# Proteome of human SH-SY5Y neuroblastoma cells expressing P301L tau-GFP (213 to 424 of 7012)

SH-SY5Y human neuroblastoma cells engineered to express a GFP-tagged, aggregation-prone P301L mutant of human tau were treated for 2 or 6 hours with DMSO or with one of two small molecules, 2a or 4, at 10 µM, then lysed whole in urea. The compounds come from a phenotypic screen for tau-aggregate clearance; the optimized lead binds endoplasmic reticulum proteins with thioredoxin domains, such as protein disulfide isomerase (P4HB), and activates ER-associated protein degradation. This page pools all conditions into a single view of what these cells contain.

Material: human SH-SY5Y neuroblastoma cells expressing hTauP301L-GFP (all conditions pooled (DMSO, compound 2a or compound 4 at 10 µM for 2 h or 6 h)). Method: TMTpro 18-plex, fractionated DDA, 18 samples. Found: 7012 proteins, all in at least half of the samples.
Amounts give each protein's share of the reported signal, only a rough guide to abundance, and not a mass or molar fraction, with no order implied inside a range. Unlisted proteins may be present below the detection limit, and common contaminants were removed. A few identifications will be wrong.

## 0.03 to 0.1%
AARS1 (Alanine--tRNA ligase, cytoplasmic); ACAT1 (Acetyl-CoA acetyltransferase, mitochondrial); ACTA1/ACTC1/ACTG2/… (Actin, alpha skeletal muscle); ACTN4 (Alpha-actinin-4); ACTR3 (Actin-related protein 3); ADAR (Double-stranded RNA-specific adenosine deaminase); ADH5 (Alcohol dehydrogenase class-3); AHSA1 (Activator of 90 kDa heat shock protein ATPase homolog 1); ANP32A (Acidic leucine-rich nuclear phosphoprotein 32 family member A); ANP32B (Acidic leucine-rich nuclear phosphoprotein 32 family member B); ANXA2/ANXA2P2 (Annexin A2); ANXA5 (Annexin A5); ANXA6 (Annexin A6); AP2B1 (AP-2 complex subunit beta); ATIC (Bifunctional purine biosynthesis protein ATIC); BAZ1B (Tyrosine-protein kinase BAZ1B); CACYBP (Calcyclin-binding protein); CAD (Multifunctional protein CAD); CBS (Cystathionine beta-synthase).
CCAR2 (Cell cycle and apoptosis regulator protein 2); CKAP5 (Cytoskeleton-associated protein 5); COPA (Coatomer subunit alpha); COPB2 (Coatomer subunit beta'); CRABP1 (Cellular retinoic acid-binding protein 1); CRMP1 (Dihydropyrimidinase-related protein 1); CS (Citrate synthase, mitochondrial); CSDE1 (Cold shock domain-containing protein E1); CSE1L (Exportin-2); CTTN (Src substrate cortactin); CYFIP1 (Cytoplasmic FMR1-interacting protein 1); DBN1 (Drebrin); DCTN1 (Dynactin subunit 1); DDX1 (ATP-dependent RNA helicase DDX1); DDX17 (Probable ATP-dependent RNA helicase DDX17); DDX21 (Nucleolar RNA helicase 2); DDX46 (Probable ATP-dependent RNA helicase DDX46); DHX15 (ATP-dependent RNA helicase DHX15); DLD (Dihydrolipoyl dehydrogenase, mitochondrial).
DNAJC7 (DnaJ homolog subfamily C member 7); DNMT1 (DNA (cytosine-5)-methyltransferase 1); DUT (Deoxyuridine 5'-triphosphate nucleotidohydrolase, mitochondrial); EEF1A2 (Elongation factor 1-alpha 2); EEF1B2 (Elongation factor 1-beta); EEF1D (Elongation factor 1-delta); EFTUD2 (116 kDa U5 small nuclear ribonucleoprotein component); EIF3C/EIF3CL (Eukaryotic translation initiation factor 3 subunit C); EIF3I (Eukaryotic translation initiation factor 3 subunit I); EIF4B (Eukaryotic translation initiation factor 4B); ELAVL4 (ELAV-like protein 4); EML4 (Echinoderm microtubule-associated protein-like 4); FH (Fumarate hydratase, mitochondrial); FLNB (Filamin-B); FUBP1 (Far upstream element-binding protein 1); FUS (RNA-binding protein FUS); FXR1 (RNA-binding protein FXR1); G6PD (Glucose-6-phosphate 1-dehydrogenase); GANAB (Neutral alpha-glucosidase AB).
GARS1 (Glycine--tRNA ligase); GLO1 (Lactoylglutathione lyase); GMPS (GMP synthase [glutamine-hydrolyzing]); GSPT1 (Eukaryotic peptide chain release factor GTP-binding subunit ERF3A); GSTP1 (Glutathione S-transferase P); H1-10 (Histone H1.10); H2BC11/H2BC21/H2BC17 (Histone H2B type 1-J); HADHB (Trifunctional enzyme subunit beta, mitochondrial); HARS1 (Histidine--tRNA ligase, cytoplasmic); HCFC1 (Host cell factor 1); HDAC2 (Histone deacetylase 2); HDLBP (Vigilin); HINT1 (Adenosine 5'-monophosphoramidase HINT1); HK1 (Hexokinase-1); HMGB2 (High mobility group protein B2); HNRNPAB (Heterogeneous nuclear ribonucleoprotein A/B); HNRNPH1 (Heterogeneous nuclear ribonucleoprotein H); HNRNPUL2 (Heterogeneous nuclear ribonucleoprotein U-like protein 2); HSD17B4 (Peroxisomal multifunctional enzyme type 2).
HYOU1 (Hypoxia up-regulated protein 1); IARS1 (Isoleucine--tRNA ligase, cytoplasmic); IDH1 (Isocitrate dehydrogenase [NADP] cytoplasmic); IGF2R (Cation-independent mannose-6-phosphate receptor); INA (Alpha-internexin); IPO5 (Importin-5); IQGAP1 (Ras GTPase-activating-like protein IQGAP1); KARS1 (Lysine--tRNA ligase); KIF21A (Kinesin-like protein KIF21A); KLC1 (Kinesin light chain 1); KTN1 (Kinectin); LAP3 (Cytosol aminopeptidase); LARS1 (Leucine--tRNA ligase, cytoplasmic); LMNB2 (Lamin-B2); LRRC59 (Leucine-rich repeat-containing protein 59); LTA4H (Leukotriene A-4 hydrolase); MACROH2A1 (Core histone macro-H2A.1); MAGED2 (Melanoma-associated antigen D2); MAPRE1 (Microtubule-associated protein RP/EB family member 1).
MAPT (Microtubule-associated protein tau); MARS1 (Methionine--tRNA ligase, cytoplasmic); MAT2A (S-adenosylmethionine synthase isoform type-2); MCM2 (DNA replication licensing factor MCM2); MCM5 (DNA replication licensing factor MCM5); MDH1 (Malate dehydrogenase, cytoplasmic); MSH2 (DNA mismatch repair protein Msh2); MSH6 (DNA mismatch repair protein Msh6); MYBBP1A (Myb-binding protein 1A); MYEF2 (Myelin expression factor 2); MYL6 (Myosin light polypeptide 6); MYO1B (Unconventional myosin-Ib); NAA15 (N-alpha-acetyltransferase 15, NatA auxiliary subunit); NCAM1 (Neural cell adhesion molecule 1); NUDT21 (Cleavage and polyadenylation specificity factor subunit 5); PA2G4 (Proliferation-associated protein 2G4); PAICS (Bifunctional phosphoribosylaminoimidazole carboxylase/phosphoribosylaminoimidazole succinocarboxamide synthetase); PARK7 (Parkinson disease protein 7); PCBP1 (Poly(rC)-binding protein 1).
PCBP2 (Poly(rC)-binding protein 2); PDCD6IP (Programmed cell death 6-interacting protein); PFAS (Phosphoribosylformylglycinamidine synthase); PHB1 (Prohibitin 1); PHB2 (Prohibitin-2); PHGDH (D-3-phosphoglycerate dehydrogenase); PPA1 (Inorganic pyrophosphatase); PPM1G (Protein phosphatase 1G); PRDX6 (Peroxiredoxin-6); PRKCSH (Glucosidase 2 subunit beta); PRPF6 (Pre-mRNA-processing factor 6); PSIP1 (PC4 and SFRS1-interacting protein); PSMA4 (Proteasome subunit alpha type-4); PSMA6 (Proteasome subunit alpha type-6); PSMA7 (Proteasome subunit alpha type-7); PSMC1 (26S proteasome regulatory subunit 4); PSMD1 (26S proteasome non-ATPase regulatory subunit 1); PSMD11 (26S proteasome non-ATPase regulatory subunit 11); PSMD13 (26S proteasome non-ATPase regulatory subunit 13).
PSMD2 (26S proteasome non-ATPase regulatory subunit 2); PSMD3 (26S proteasome non-ATPase regulatory subunit 3); PTBP1 (Polypyrimidine tract-binding protein 1); PTGES3 (Prostaglandin E synthase 3); RAB11B (Ras-related protein Rab-11B); RAB1B (Ras-related protein Rab-1B); RAB7A (Ras-related protein Rab-7a); RAD50 (DNA repair protein RAD50); RANBP1 (Ran-specific GTPase-activating protein); RANBP2 (E3 SUMO-protein ligase RanBP2); RBBP4 (Histone-binding protein RBBP4); RBM14 (RNA-binding protein 14); RBMX (RNA-binding motif protein, X chromosome); RBP1 (Retinol-binding protein 1); RPL14 (Large ribosomal subunit protein eL14); RPL15 (Large ribosomal subunit protein eL15); RPL18 (Large ribosomal subunit protein eL18); RPL18A (Large ribosomal subunit protein eL20); RPL19 (Large ribosomal subunit protein eL19).
RPL21 (Large ribosomal subunit protein eL21); RPL23 (Large ribosomal subunit protein uL14); RPL26 (Large ribosomal subunit protein uL24); RPL27 (Large ribosomal subunit protein eL27); RPL27A (Large ribosomal subunit protein uL15); RPL31 (Large ribosomal subunit protein eL31); RPL32 (Large ribosomal subunit protein eL32); RPL34 (Large ribosomal subunit protein eL34); RPL36A (Large ribosomal subunit protein eL42); RPLP0/RPLP0P6 (Large ribosomal subunit protein uL10); RPLP2 (Large ribosomal subunit protein P2); RPN1 (Dolichyl-diphosphooligosaccharide--protein glycosyltransferase subunit 1); RPS11 (Small ribosomal subunit protein uS17); RPS12 (Small ribosomal subunit protein eS12); RPS13 (Small ribosomal subunit protein uS15); RPS17 (Small ribosomal subunit protein eS17); RPS19 (Small ribosomal subunit protein eS19); RPS21 (Small ribosomal subunit protein eS21); RPS24 (Small ribosomal subunit protein eS24).
RPS25 (Small ribosomal subunit protein eS25); RPS6 (Small ribosomal subunit protein eS6); RPS8 (Small ribosomal subunit protein eS8); RPSA (Small ribosomal subunit protein uS2); RTCB (RNA-splicing ligase RtcB homolog); RTL1 (Retrotransposon-like protein 1); RUVBL1 (RuvB-like 1); RUVBL2 (RuvB-like 2); SAFB (Scaffold attachment factor B1); SEPTIN2 (Septin-2); SEPTIN7 (Septin-7); SEPTIN9 (Septin-9); SERBP1 (SERPINE1 mRNA-binding protein 1); SET/SETSIP (Protein SET); SF3B1 (Splicing factor 3B subunit 1); SF3B2 (Splicing factor 3B subunit 2); SHMT2 (Serine hydroxymethyltransferase, mitochondrial); SLC25A3 (Solute carrier family 25 member 3); SMARCC1 (SWI/SNF complex subunit SMARCC1).
SMC4 (Structural maintenance of chromosomes protein 4); SNRNP70 (U1 small nuclear ribonucleoprotein 70 kDa); SNRPD2 (Small nuclear ribonucleoprotein Sm D2); SRRT (Serrate RNA effector molecule homolog); SRSF6 (Serine/arginine-rich splicing factor 6); SRSF7 (Serine/arginine-rich splicing factor 7); SSRP1 (FACT complex subunit SSRP1); SYNCRIP (Heterogeneous nuclear ribonucleoprotein Q); TAGLN2 (Transgelin-2); TARS1 (Threonine--tRNA ligase 1, cytoplasmic); TCOF1 (Treacle protein); TFRC (Transferrin receptor protein 1); THRAP3 (Thyroid hormone receptor-associated protein 3); TNPO1 (Transportin-1); TOMM70 (Mitochondrial import receptor subunit TOM70); TOP2B (DNA topoisomerase 2-beta); TPM1 (Tropomyosin alpha-1 chain); TPM4 (Tropomyosin alpha-4 chain); VARS1 (Valine--tRNA ligase).
VGF (Neurosecretory protein VGF); XPO1 (Exportin-1); YARS1 (Tyrosine--tRNA ligase, cytoplasmic).